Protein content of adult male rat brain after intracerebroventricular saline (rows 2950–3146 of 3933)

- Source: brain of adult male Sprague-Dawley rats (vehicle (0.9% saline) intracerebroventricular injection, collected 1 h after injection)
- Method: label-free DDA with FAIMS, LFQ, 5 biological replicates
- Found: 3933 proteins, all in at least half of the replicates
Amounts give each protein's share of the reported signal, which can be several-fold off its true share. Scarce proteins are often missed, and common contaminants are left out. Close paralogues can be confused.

gene_name,name,share (ppm),detected_in
Ddx42,ATP-dependent RNA helicase DDX42,23,5/5
Shf,Src homology 2 domain containing F,23,5/5
Slc22a23,Solute carrier family 22 member 23,23,5/5
Sez6l2,Seizure 6-like protein 2,23,5/5
Slc25a18,Mitochondrial glutamate carrier 2,23,5/5
Krt8,"Keratin, type II cytoskeletal 8",23,3/5
Npepl1,Aminopeptidase-like 1,23,5/5
Plppr4,Phospholipid phosphatase-related protein type 4,23,5/5
Sec16a,Protein transport protein sec16,23,5/5
Ccdc88a,Coiled coil domain containing 88A,23,5/5
Rhot2,Mitochondrial Rho GTPase 2,23,3/5
Wipf3,WAS/WASL-interacting protein family member 3,23,5/5
Arih1,E3 ubiquitin-protein ligase ARIH1,23,5/5
Clstn3,Calsyntenin-3,23,5/5
Lxn,Latexin,23,4/5
Lrrc57,Leucine-rich repeat-containing protein 57,23,5/5
ENSRNOG00000065389,Family with sequence similarity 186 member A,23,5/5
Taok1,Serine/threonine-protein kinase TAO1,23,5/5
Stk38l,non-specific serine/threonine protein kinase,23,5/5
Shtn1,Shootin-1,23,5/5
Snrnp200,U5 small nuclear ribonucleoprotein 200 kDa helicase,23,5/5
Fam107b,Protein FAM107B,23,5/5
Adprh,ADP-ribosylhydrolase ARH1,23,5/5
Prpf40a,Pre-mRNA-processing factor 40 homolog A,23,4/5
Arhgap21,Rho GTPase-activating protein 21,23,5/5
Ppfia1,PTPRF interacting protein alpha 1,22,4/5
P2rx7,P2X purinoceptor 7,22,5/5
Diras1,DIRAS family GTPase 1,22,4/5
Inf2,Inverted formin-2,22,3/5
Lypla1,Acyl-protein thioesterase 1,22,5/5
Fam234a,Protein FAM234A,22,5/5
Adcy5,Adenylate cyclase type 5,22,5/5
Stxbp3,Syntaxin binding protein 3,22,5/5
A0A8J8YRV3,,22,5/5
Ndel1,Nuclear distribution protein nudE-like 1,22,5/5
Nck1,Cytoplasmic protein,22,5/5
Plcb3,"1-phosphatidylinositol 4,5-bisphosphate phosphodiesterase beta-3",22,5/5
Ppfia4,Liprin-alpha-4,22,5/5
Gpr37,Prosaposin receptor GPR37,22,3/5
Asns,Asparagine synthetase [glutamine-hydrolyzing],22,5/5
Wipf2,"WAS/WASL interacting protein family, member 2",22,5/5
Lias,"Lipoyl synthase, mitochondrial",22,5/5
Pdcl3,Phosducin-like protein 3,22,5/5
Srgap1,SLIT-ROBO Rho GTPase-activating protein 1,22,5/5
Dhx15,RNA helicase,22,4/5
Btf3,Transcription factor BTF3,22,3/5
Ado,2-aminoethanethiol dioxygenase,22,5/5
Cpsf7,Cleavage and polyadenylation specificity factor subunit 7,22,5/5
Dlgap1,Disks large-associated protein 1,22,5/5
Pik3r2,Phosphatidylinositol 3-kinase regulatory subunit beta,22,5/5
Sphk2,sphingosine kinase,22,5/5
Smpd3,Sphingomyelin phosphodiesterase 3,22,4/5
Slmap,Sarcolemmal membrane-associated protein,22,5/5
Klhl22,Kelch-like protein 22,22,5/5
Iglon5,IgLON family member 5,22,5/5
Mrps9,Mitochondrial ribosomal protein S9,22,4/5
Prodh,Proline dehydrogenase,22,5/5
Nup155,Nuclear pore complex protein Nup155,22,5/5
Tns3,Tensin 3,22,4/5
Plekhd1,Pleckstrin homology domain-containing family D member 1,22,5/5
Serpina3l,Serine protease inhibitor A3L,22,5/5
Homer2,Homer protein homolog 2,22,4/5
Gga3,ADP-ribosylation factor-binding protein GGA3,22,5/5
Rpl37a,Large ribosomal subunit protein eL43,22,5/5
Tsc1,Hamartin,22,5/5
Ddc,Aromatic-L-amino-acid decarboxylase,22,5/5
Gcc2,GRIP and coiled-coil domain-containing protein 2,22,5/5
Reep2,Receptor expression-enhancing protein,22,5/5
Naa25,"N-alpha-acetyltransferase 25, NatB auxiliary subunit",22,5/5
Hdac4,Histone deacetylase 4,22,5/5
Pik3r4,Phosphoinositide 3-kinase regulatory subunit 4,21,5/5
Ppp1r8,Nuclear inhibitor of protein phosphatase 1,21,4/5
Phf5a,PHD finger-like domain-containing protein 5A,21,5/5
Acap2,"Arf-GAP with coiled-coil, ANK repeat and PH domain-containing protein 2",21,5/5
Fbxl16,F-box/LRR-repeat protein 16,21,5/5
Dnajc11,DnaJ homolog subfamily C member 11,21,5/5
Eipr1,EARP and GARP complex-interacting protein 1,21,5/5
Trappc2l,Trafficking protein particle complex subunit 2-like protein,21,5/5
Ctsz,Cathepsin Z,21,5/5
Cpne1,Copine-1,21,5/5
Pcsk2,Neuroendocrine convertase 2,21,5/5
Tacc1,"Transforming, acidic coiled-coil containing protein 1",21,5/5
Fmr1,Fragile X messenger ribonucleoprotein 1,21,5/5
Brcc3,Lys-63-specific deubiquitinase BRCC36,21,3/5
Ache,Acetylcholinesterase,21,5/5
F8a1,40-kDa huntingtin-associated protein,21,5/5
Ankrd17,Ankyrin repeat domain-containing protein 17,21,5/5
Raly,RALY heterogeneous nuclear ribonucleoprotein,21,5/5
Tcerg1,Transcription elongation regulator 1,21,5/5
Agap1,"Arf-GAP with GTPase, ANK repeat and PH domain-containing protein 1",21,5/5
Cpped1,Serine/threonine-protein phosphatase CPPED1,21,5/5
Uchl5,Ubiquitin carboxyl-terminal hydrolase,21,5/5
Cdh4,Cadherin-4,21,5/5
Ankrd13d,Ankyrin repeat domain 13D,21,5/5
Zc3h18,Zinc finger CCCH domain-containing protein 18,21,5/5
Nek7,Serine/threonine-protein kinase Nek7,21,5/5
Atg7,Ubiquitin-like modifier-activating enzyme ATG7,21,5/5
Bltp1,Bridge-like lipid transfer protein family member 1,21,5/5
Fbll1,Fibrillarin-like 1,21,5/5
Reln,Reelin,21,5/5
Afm,Afamin,21,5/5
Slc15a2,Solute carrier family 15 member 2,21,5/5
Arhgap26,Rho GTPase-activating protein 26,21,5/5
Wdr11,WD repeat domain 11,21,5/5
Ccz1,"CCZ1 homolog, vacuolar protein trafficking and biogenesis associated",21,4/5
Skic3,SKI3 subunit of superkiller complex,21,5/5
Ddx21,Nucleolar RNA helicase 2,21,4/5
Snw1,SNW domain-containing protein 1,21,5/5
Ublcp1,Ubiquitin-like domain-containing CTD phosphatase 1,21,3/5
Snx18,Sorting nexin,21,3/5
Pcbp3,Poly(rC) binding protein 3,21,5/5
Ddx46,Probable ATP-dependent RNA helicase DDX46,21,5/5
Pnma8b,PNMA family member 8B,21,5/5
Mtcl1,Microtubule crosslinking factor 1,21,4/5
Ehbp1,EH domain binding protein 1,21,5/5
Ccdc93,Coiled-coil domain-containing protein 93,21,5/5
Mtfp1,Mitochondrial fission process protein 1,21,4/5
Selenot,Thioredoxin reductase-like selenoprotein T,20,5/5
Hexim1,Protein HEXIM1,20,5/5
Ppif,"Peptidyl-prolyl cis-trans isomerase F, mitochondrial",20,3/5
Pef1,Peflin,20,5/5
Cd34,CD34 antigen isoform 2,20,5/5
LOC134480898,Glyceraldehyde-3-phosphate dehydrogenase,20,3/5
Nup93,Nuclear pore complex protein Nup93,20,5/5
Meak7,MTOR-associated protein MEAK7,20,3/5
Kcnma1,Calcium-activated potassium channel subunit alpha-1,20,5/5
Bphl,Biphenyl hydrolase like,20,5/5
Siae,Sialate O-acetylesterase,20,5/5
Ehd4,EH-domain containing 4,20,5/5
Scfd2,Sec1 family domain containing 2,20,5/5
Cad,Multifunctional protein CAD,20,5/5
Fdx1,"Adrenodoxin, mitochondrial",20,3/5
Maz,Myc-associated zinc finger protein,20,4/5
G3bp1,Ras GTPase-activating protein-binding protein 1,20,5/5
Comtd1,Catechol-O-methyltransferase domain containing 1,20,4/5
Bckdhb,"2-oxoisovalerate dehydrogenase subunit beta, mitochondrial",20,5/5
Herc1,HECT and RLD domain containing E3 ubiquitin protein ligase family member 1,20,5/5
Sirt3,Sirtuin 3,20,5/5
Edil3,EGF like repeats and discoidin domains 3,20,5/5
Lsm4,"LSM4 homolog, U6 small nuclear RNA and mRNA degradation associated",20,4/5
Bcam,Basal cell adhesion molecule,20,5/5
Trip12,E3 ubiquitin-protein ligase TRIP12,20,5/5
Scn8a,Sodium channel protein type 8 subunit alpha,20,5/5
Lmtk3,non-specific serine/threonine protein kinase,20,5/5
Fip1l1,Pre-mRNA 3'-end-processing factor FIP1,20,4/5
Rbm25,RNA binding motif protein 25,20,5/5
Prrc2c,Proline-rich coiled-coil 2C,20,5/5
Yme1l1,ATP-dependent zinc metalloprotease YME1L1,20,5/5
Commd9,COMM domain containing 9,20,5/5
Inpp5f,Inositol polyphosphate-5-phosphatase F,20,4/5
Kars1,Lysine--tRNA ligase,20,5/5
Adgrb1,Adhesion G protein-coupled receptor B1,20,5/5
Uqcc4,Ubiquinol-cytochrome c reductase complex assembly factor 4,20,5/5
Hexa,Beta-hexosaminidase subunit alpha,20,3/5
Usp39,Ubiquitin carboxyl-terminal hydrolase 39,20,5/5
Igf2r,Insulin-like growth factor 2 receptor,20,5/5
Vps51,Vacuolar protein sorting-associated protein 51 homolog,20,5/5
Trappc10,Trafficking protein particle complex subunit 10,20,5/5
Lsm14b,LSM family member 14B,20,3/5
Coro6,Coronin-6,20,5/5
Wnk1,Serine/threonine-protein kinase WNK1,20,5/5
Xkr4,XK-related protein 4,20,4/5
Igsf1,Immunoglobulin superfamily member 1,20,5/5
Kif3a,Kinesin-like protein,20,5/5
Cpeb3,Cytoplasmic polyadenylation element binding protein 3,20,5/5
Oga,Protein O-GlcNAcase,20,5/5
Cyld,Ubiquitin carboxyl-terminal hydrolase CYLD,20,5/5
Fdx2,"Ferredoxin-2, mitochondrial",20,5/5
Cacna1b,Voltage-dependent N-type calcium channel subunit alpha-1B,20,5/5
Dip2c,Disco-interacting protein 2 homolog C,20,5/5
Dars2,"Aspartate--tRNA ligase, mitochondrial",20,5/5
Shc3,SHC-transforming protein 3,20,5/5
Tnpo1,Transportin-1,20,4/5
Hspa1b/Hspa1a,Heat shock 70 kDa protein 1B,20,5/5
Eif4enif1,Eukaryotic translation initiation factor 4E nuclear import factor 1,20,5/5
Amacr,Alpha-methylacyl-CoA racemase,20,4/5
Snx30,Sorting nexin-30,20,5/5
Trappc9,Trafficking protein particle complex subunit 9,20,5/5
Itga6,Integrin subunit alpha 6,20,5/5
Lrrfip2,Leucine-rich repeat flightless-interacting protein 2,19,4/5
Susd2,Susd2 protein,19,5/5
Tfrc,Transferrin receptor protein 1,19,5/5
Ca14,Carbonic anhydrase 14,19,3/5
Tph2,Tryptophan 5-hydroxylase 2,19,4/5
Fads2,Acyl-CoA 6-desaturase,19,5/5
Kcna4,Potassium voltage-gated channel subfamily A member 4,19,5/5
Tax1bp1,Tax1-binding protein 1 homolog,19,5/5
Ncbp2,Nuclear cap-binding protein subunit 2,19,4/5
Grb14,Growth factor receptor-bound protein 14,19,4/5
Apoh,Beta-2-glycoprotein 1,19,5/5
Vps50,Syndetin,19,5/5
Uvrag,UV radiation resistance associated,19,5/5
Dcaf7,DDB1- and CUL4-associated factor 7,19,5/5
Ube4a,Ubiquitin conjugation factor E4 A,19,5/5
Ano10,Anoctamin,19,4/5
Pla2g7,Platelet-activating factor acetylhydrolase,19,5/5
Zc3h15,Zinc finger CCCH domain-containing protein 15,19,5/5